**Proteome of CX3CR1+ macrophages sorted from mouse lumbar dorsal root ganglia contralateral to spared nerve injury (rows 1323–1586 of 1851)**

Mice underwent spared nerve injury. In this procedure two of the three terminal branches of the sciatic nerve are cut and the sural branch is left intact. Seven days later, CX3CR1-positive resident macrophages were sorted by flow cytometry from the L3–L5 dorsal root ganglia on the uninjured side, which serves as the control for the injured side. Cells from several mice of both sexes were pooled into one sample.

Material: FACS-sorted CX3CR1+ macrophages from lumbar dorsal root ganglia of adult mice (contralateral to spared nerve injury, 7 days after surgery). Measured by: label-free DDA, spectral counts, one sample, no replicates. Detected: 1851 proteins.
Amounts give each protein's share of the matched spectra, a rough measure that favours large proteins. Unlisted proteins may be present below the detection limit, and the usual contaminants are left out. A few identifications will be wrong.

gene name,name,share (%)
Pin1,Peptidyl-prolyl cis-trans isomerase NIMA-interacting 1,0.021
Ndufa2,NADH dehydrogenase [ubiquinone] 1 alpha subcomplex subunit 2,0.021
Ech1,"Delta(3,5)-Delta(2,4)-dienoyl-CoA isomerase, mitochondrial",0.021
Ethe1,"Persulfide dioxygenase ETHE1, mitochondrial",0.021
Eif1ax,"Eukaryotic translation initiation factor 1A, X-chromosomal",0.021
H2bu2,H2B.U histone 2,0.021
Rpl35,Large ribosomal subunit protein uL29,0.021
Clec7a,C-type lectin domain family 7 member A,0.021
Fabp5,Fatty acid-binding protein 5,0.021
Rps27l,Small ribosomal subunit protein eS27-like,0.021
Atox1,Copper transport protein ATOX1,0.021
Grpel1,"GrpE protein homolog 1, mitochondrial",0.021
Cox7a2,"Cytochrome c oxidase subunit 7A2, mitochondrial",0.021
Letm1,Mitochondrial proton/calcium exchanger protein,0.021
Arg1,Arginase-1,0.021
Nedd8,Ubiquitin-like protein NEDD8,0.021
Stt3a,Dolichyl-diphosphooligosaccharide--protein glycosyltransferase subunit STT3A,0.021
Tmsb10,Thymosin beta-10,0.021
Glo1,Lactoylglutathione lyase,0.021
Fkbp2,Peptidyl-prolyl cis-trans isomerase FKBP2,0.021
Drg1,Developmentally-regulated GTP-binding protein 1,0.021
Me1,NADP-dependent malic enzyme,0.021
Sgsh,N-sulfoglucosamine sulfohydrolase,0.021
Exosc6,Exosome complex component MTR3,0.021
Naa50,N-alpha-acetyltransferase 50,0.021
Pfkfb4,"6-phosphofructo-2-kinase/fructose-2,6-bisphosphatase 4",0.021
Rps25,Small ribosomal subunit protein eS25,0.021
Tfam,"Transcription factor A, mitochondrial",0.021
Psmd4,26S proteasome non-ATPase regulatory subunit 4,0.021
gag-pro-pol,Gag-Pol polyprotein,0.021
Pitpnb,Phosphatidylinositol transfer protein beta isoform,0.021
Pgm3,Phosphoacetylglucosamine mutase,0.021
Cstf1,Cleavage stimulation factor subunit 1,0.021
Prpf38b,Pre-mRNA-splicing factor 38B,0.021
Plod3,Multifunctional procollagen lysine hydroxylase and glycosyltransferase LH3,0.021
Lin7c,Protein lin-7 homolog C,0.021
Tollip,Toll-interacting protein,0.021
Pgls,6-phosphogluconolactonase,0.021
Slc25a24,Mitochondrial adenyl nucleotide antiporter SLC25A24,0.021
Zpr1,Zinc finger protein ZPR1,0.021
Snrpd2,Small nuclear ribonucleoprotein Sm D2,0.021
Commd7,COMM domain-containing protein 7,0.021
Gmfg,Glia maturation factor gamma,0.021
Clcc1,Chloride channel CLIC-like protein 1,0.021
Copz1,Coatomer subunit zeta-1,0.021
Napg,Gamma-soluble NSF attachment protein,0.021
Ppm1g,Protein phosphatase 1G,0.021
Fhod1,FH1/FH2 domain-containing protein 1,0.021
Mndal,Myeloid cell nuclear differentiation antigen-like protein,0.021
Gns,N-acetylglucosamine-6-sulfatase,0.021
Shtn1,Shootin-1,0.021
Atp6v1e1,V-type proton ATPase subunit E 1,0.021
Ppp2r2a,Serine/threonine-protein phosphatase 2A 55 kDa regulatory subunit B alpha isoform,0.021
Atp1a2,Sodium/potassium-transporting ATPase subunit alpha-2,0.021
Edc4,Enhancer of mRNA-decapping protein 4,0.021
Mon2,Protein MON2 homolog,0.021
Cd14,Monocyte differentiation antigen CD14,0.021
Nudt16,U8 snoRNA-decapping enzyme,0.021
Arl3,ADP-ribosylation factor-like protein 3,0.021
Zyx,Zyxin,0.021
Pstpip1,Proline-serine-threonine phosphatase-interacting protein 1,0.021
Ass1,Argininosuccinate synthase,0.021
Eno3,Beta-enolase,0.021
Smarcb1,SWI/SNF-related matrix-associated actin-dependent regulator of chromatin subfamily B member 1,0.021
Gda,Guanine deaminase,0.021
Cbx1,Chromobox protein homolog 1,0.021
Nfkb2,Nuclear factor NF-kappa-B p100 subunit,0.021
Dynll2,"Dynein light chain 2, cytoplasmic",0.021
Pdcd10,Programmed cell death protein 10,0.021
Zmpste24,CAAX prenyl protease 1 homolog,0.021
Cltb,Clathrin light chain B,0.021
Arhgap22,Rho GTPase-activating protein 22,0.021
Irf5,Interferon regulatory factor 5,0.021
Rab18,Ras-related protein Rab-18,0.021
Acad8,"Isobutyryl-CoA dehydrogenase, mitochondrial",0.021
Sod2,"Superoxide dismutase [Mn], mitochondrial",0.021
Map1s,Microtubule-associated protein 1S,0.021
Mecr,"Enoyl-[acyl-carrier-protein] reductase, mitochondrial",0.021
Rad21,Double-strand-break repair protein rad21 homolog,0.021
Atp8a1,Phospholipid-transporting ATPase IA,0.021
Rad23b,UV excision repair protein RAD23 homolog B,0.021
Ctnnbl1,Beta-catenin-like protein 1,0.021
Pals2,Protein PALS2,0.021
Vti1b,Vesicle transport through interaction with t-SNAREs homolog 1B,0.021
Ptpn1,Tyrosine-protein phosphatase non-receptor type 1,0.021
Chchd3,MICOS complex subunit Mic19,0.021
Prpf40a,Pre-mRNA-processing factor 40 homolog A,0.021
Fis1,Mitochondrial fission 1 protein,0.021
Dhrs4,Dehydrogenase/reductase SDR family member 4,0.021
Dok1,Docking protein 1,0.021
Lipe,Hormone-sensitive lipase,0.021
Ppp1r18,Phostensin,0.021
Lima1,LIM domain and actin-binding protein 1,0.021
Cpne2,Copine-2,0.021
Arhgap30,Rho GTPase-activating protein 30,0.021
Vps51,Vacuolar protein sorting-associated protein 51 homolog,0.021
Ifi47,GTP-binding protein,0.021
Tlr7,Toll-like receptor 7,0.021
Exoc1,Exocyst complex component 1,0.021
Aqr,RNA helicase aquarius,0.021
Wars1,"Tryptophan--tRNA ligase, cytoplasmic",0.021
Pfdn2,Prefoldin subunit 2,0.021
Nefh,Neurofilament heavy polypeptide,0.021
Cast,Calpastatin,0.021
Aimp1,Aminoacyl tRNA synthase complex-interacting multifunctional protein 1,0.021
Mcm7,DNA replication licensing factor MCM7,0.021
Slc9a9,Sodium/hydrogen exchanger 9,0.021
Diaph1,Protein diaphanous homolog 1,0.021
Plin3,Perilipin-3,0.021
Usp4,Ubiquitin carboxyl-terminal hydrolase 4,0.021
Fam98b,Protein FAM98B,0.021
Aldh4a1,"Delta-1-pyrroline-5-carboxylate dehydrogenase, mitochondrial",0.021
Capns1,Calpain small subunit 1,0.021
Get3,ATPase GET3,0.021
Ncln,BOS complex subunit NCLN,0.021
Akr1b10,aldose reductase,0.021
Dpp3,Dipeptidyl peptidase 3,0.021
Cherp,Calcium homeostasis endoplasmic reticulum protein,0.021
Slk,STE20-like serine/threonine-protein kinase,0.021
Skap2,Src kinase-associated phosphoprotein 2,0.021
Basp1,Brain acid soluble protein 1,0.021
Hibch,"3-hydroxyisobutyryl-CoA hydrolase, mitochondrial",0.021
Exoc4,Exocyst complex component 4,0.021
Rps5,Small ribosomal subunit protein uS7,0.021
Ppa2,"Inorganic pyrophosphatase 2, mitochondrial",0.021
Snap23,Synaptosomal-associated protein 23,0.021
Psmc1,26S proteasome regulatory subunit 4,0.021
Set,Protein SET,0.021
Camk2d,Calcium/calmodulin-dependent protein kinase type II subunit delta,0.021
Hmox1,Heme oxygenase 1,0.021
Dkc1,H/ACA ribonucleoprotein complex subunit DKC1,0.021
Cnot1,CCR4-NOT transcription complex subunit 1,0.021
Csde1,Cold shock domain-containing protein E1,0.021
Galc,Galactocerebrosidase,0.021
Ppp6r1,Serine/threonine-protein phosphatase 6 regulatory subunit 1,0.021
Mtrex,Exosome RNA helicase MTR4,0.021
Impdh2,Inosine-5'-monophosphate dehydrogenase 2,0.021
Akr7a2,Aflatoxin B1 aldehyde reductase member 2,0.021
Arhgap18,Rho GTPase-activating protein 18,0.021
Xpo1,Exportin-1,0.021
Psmb3,Proteasome subunit beta type-3,0.021
Ndufv1,"NADH dehydrogenase [ubiquinone] flavoprotein 1, mitochondrial",0.021
Tbc1d9b,TBC1 domain family member 9B,0.021
Sfxn1,Sideroflexin-1,0.021
Adpgk,ADP-dependent glucokinase,0.021
Uchl5,Ubiquitin carboxyl-terminal hydrolase isozyme L5,0.021
Csf1r,Macrophage colony-stimulating factor 1 receptor,0.021
Sars1,"Serine--tRNA ligase, cytoplasmic",0.021
Gapvd1,GTPase-activating protein and VPS9 domain-containing protein 1,0.021
Cggbp1,CGG triplet repeat-binding protein 1,0.021
Dhrs1,Dehydrogenase/reductase SDR family member 1,0.021
Fam114a2,Protein FAM114A2,0.021
Pon2,Serum paraoxonase/arylesterase 2,0.021
Erh,Enhancer of rudimentary homolog,0.021
Acsl5,Long-chain-fatty-acid--CoA ligase 5,0.021
Rps6ka5,Ribosomal protein S6 kinase alpha-5,0.021
Dock1,Dedicator of cytokinesis protein 1,0.021
Add3,Gamma-adducin,0.021
Mydgf,Myeloid-derived growth factor,0.021
Acap2,"Arf-GAP with coiled-coil, ANK repeat and PH domain-containing protein 2",0.021
Arsa,Arylsulfatase A,0.021
Vps11,Vacuolar protein sorting-associated protein 11 homolog,0.021
Ufl1,E3 UFM1-protein ligase 1,0.021
Rnmt,mRNA cap guanine-N(7) methyltransferase,0.021
Stxbp2,Syntaxin-binding protein 2,0.021
Gbe1,"1,4-alpha-glucan-branching enzyme",0.021
Ciao3,Cytosolic iron-sulfur assembly component 3,0.021
Cryab,Alpha-crystallin B chain,0.021
Dguok,"Deoxyguanosine kinase, mitochondrial",0.016
Ikzf1,DNA-binding protein Ikaros,0.016
Trafd1,TRAF-type zinc finger domain-containing protein 1,0.016
Arl8a,ADP-ribosylation factor-like protein 8A,0.016
Rab1a,Ras-related protein Rab-1A,0.016
Dnajc7,DnaJ homolog subfamily C member 7,0.016
Ddx39a,ATP-dependent RNA helicase DDX39A,0.016
Ap3s1,AP-3 complex subunit sigma-1,0.016
Sap18,Histone deacetylase complex subunit SAP18,0.016
Usp9x,Ubiquitin carboxyl-terminal hydrolase 9X,0.016
Pigk,GPI-anchor transamidase,0.016
Tra2a,Transformer-2 protein homolog alpha,0.016
Wdr12,Ribosome biogenesis protein WDR12,0.016
Dis3,Exosome complex exonuclease RRP44,0.016
Sdcbp,Syntenin-1,0.016
Bzw1,eIF5-mimic protein 2,0.016
Acot13,Acyl-coenzyme A thioesterase 13,0.016
Trappc1,Trafficking protein particle complex subunit 1,0.016
Isyna1,Inositol-3-phosphate synthase 1,0.016
Nup210,Nuclear pore membrane glycoprotein 210,0.016
Slc39a7,Zinc transporter SLC39A7,0.016
Eif4e,Eukaryotic translation initiation factor 4E,0.016
Ubl4a,Ubiquitin-like protein 4A,0.016
Ash2l,Set1/Ash2 histone methyltransferase complex subunit ASH2,0.016
Reps1,RalBP1-associated Eps domain-containing protein 1,0.016
Plcb3,"1-phosphatidylinositol 4,5-bisphosphate phosphodiesterase beta-3",0.016
Rnaseh2c,Ribonuclease H2 subunit C,0.016
Fgd3,"FYVE, RhoGEF and PH domain-containing protein 3",0.016
Fam50a,Protein FAM50A,0.016
Ngly1,Peptide-N(4)-(N-acetyl-beta-glucosaminyl)asparagine amidase,0.016
Atp5mg,"ATP synthase F(0) complex subunit g, mitochondrial",0.016
Tm9sf4,Transmembrane 9 superfamily member 4,0.016
Gamt,Guanidinoacetate N-methyltransferase,0.016
Eml2,Echinoderm microtubule-associated protein-like 2,0.016
Numb,Protein numb homolog,0.016
Selenoh,Selenoprotein H,0.016
Rps27,Small ribosomal subunit protein eS27,0.016
Xpnpep1,Xaa-Pro aminopeptidase 1,0.016
Rps15,Small ribosomal subunit protein uS19,0.016
S100a10,Protein S100-A10,0.016
Emc2,ER membrane protein complex subunit 2,0.016
Pald1,Paladin,0.016
Ckap5,Cytoskeleton-associated protein 5,0.016
Sparc,SPARC,0.016
Manf,Mesencephalic astrocyte-derived neurotrophic factor,0.016
Ilk,Scaffold protein ILK,0.016
Rasa3,Ras GTPase-activating protein 3,0.016
Sec31a,Protein transport protein Sec31A,0.016
P4ha1,Prolyl 4-hydroxylase subunit alpha-1,0.016
Mesd,LRP chaperone MESD,0.016
Btf3l4,Transcription factor BTF3 homolog 4,0.016
Gtf2i,General transcription factor II-I,0.016
Ak1,Adenylate kinase isoenzyme 1,0.016
Stag1,Cohesin subunit SA-1,0.016
Creb1,Cyclic AMP-responsive element-binding protein 1,0.016
Gyg1,Glycogenin-1,0.016
Clasp2,CLIP-associating protein 2,0.016
Hmgcl,"Hydroxymethylglutaryl-CoA lyase, mitochondrial",0.016
Ccdc124,Coiled-coil domain-containing protein 124,0.016
Psmd9,26S proteasome non-ATPase regulatory subunit 9,0.016
FAM120A,Constitutive coactivator of PPAR-gamma-like protein 1,0.016
Rae1,mRNA export factor,0.016
Acox3,Peroxisomal acyl-coenzyme A oxidase 3,0.016
Exoc7,Exocyst complex component 7,0.016
Sumo2,Small ubiquitin-related modifier 2,0.016
Strn3,Striatin-3,0.016
Gnb2,Guanine nucleotide-binding protein G(I)/G(S)/G(T) subunit beta-2,0.016
Lrrc25,Leucine-rich repeat-containing protein 25,0.016
Atxn2l,Ataxin-2-like protein,0.016
Cybc1,Cytochrome b-245 chaperone 1,0.016
Anp32e,Acidic leucine-rich nuclear phosphoprotein 32 family member E,0.016
Srp68,Signal recognition particle subunit SRP68,0.016
Psmb6,Proteasome subunit beta type-6,0.016
Trappc2l,Trafficking protein particle complex subunit 2-like protein,0.016
Rabep2,Rab GTPase-binding effector protein 2,0.016
Bola2,BolA-like protein 2,0.016
Sec61a1,Protein transport protein Sec61 subunit alpha isoform 1,0.016
Znf207,BUB3-interacting and GLEBS motif-containing protein ZNF207,0.016
Poglut1,Protein O-glucosyltransferase 1,0.016
Lipo3,Lipase,0.016
Sult1a1,Sulfotransferase 1A1,0.016
Rabep1,Rab GTPase-binding effector protein 1,0.016
Mrpl12,Large ribosomal subunit protein bL12m,0.016
Ogfr,Opioid growth factor receptor,0.016
Nup107,Nuclear pore complex protein Nup107,0.016
Adprs,ADP-ribosylhydrolase ARH3,0.016
Tmx4,Thioredoxin-related transmembrane protein 4,0.016
Bacc1,BPTF-associated chromatin complex component 1,0.016
Oxsr1,Serine/threonine-protein kinase OSR1,0.016
Samd9l,Sterile alpha motif domain-containing protein 9-like,0.016
Mcu,"Calcium uniporter protein, mitochondrial",0.016
Ddah2,Putative hydrolase DDAH2,0.016
Ccdc47,PAT complex subunit CCDC47,0.016
Rpl18a,Large ribosomal subunit protein eL20,0.016
Elmo2,Engulfment and cell motility protein 2,0.016
Tuba4a,Tubulin alpha-4A chain,0.016